**Sus scrofa Anterior gradient 2, protein disulphide isomerase family member (AGR2)**

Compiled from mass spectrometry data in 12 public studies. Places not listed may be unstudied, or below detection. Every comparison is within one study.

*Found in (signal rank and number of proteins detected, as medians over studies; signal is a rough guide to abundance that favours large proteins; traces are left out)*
stomach pylorus [#3 of 3000 (1 study)]
ileum [#7 of 3300 (1 study)]
distal colon [#7 of 3200 (1 study)]
duodenum [#12 of 3500 (1 study)]
stomach fundus [#11 of 2400 (1 study)]
cecum [#22 of 3500 (1 study)]
jejunum [#49 of 3500 (1 study)]
proximal colon [#53 of 3500 (1 study)]
pancreatic ductal organoids [#120 of 8300 (1 study)]
vocal fold [#200 of 1600 (1 study)]
feces (microbial community with Sus scrofa domesticus) [#69 of 160 (1 study)]
small intestine submucosa [#280 of 1300 (1 study)]
anterior pituitary cells [#1100 of 6400 (1 study)]
endometrium [#1600 of 5100 (1 study)]
lung [#1300 of 2400 (1 study)]
pituitary gland [#2200 of 6400 (1 study)]
pancreas [#2500 of 6500 (2 studies, 830 to 4100)]

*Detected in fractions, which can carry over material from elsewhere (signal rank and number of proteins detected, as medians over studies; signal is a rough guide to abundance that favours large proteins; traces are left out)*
stomach, decellularized extracellular matrix [#90 of 660 (1 study)]
gastric parietal cells, stimulation-associated vesicles [#180 of 2400 (1 study)]
gastric parietal cells, tubulovesicles [#450 of 2400 (1 study)]

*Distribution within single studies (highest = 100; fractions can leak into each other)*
distal colon 100, proximal colon 64, jejunum 50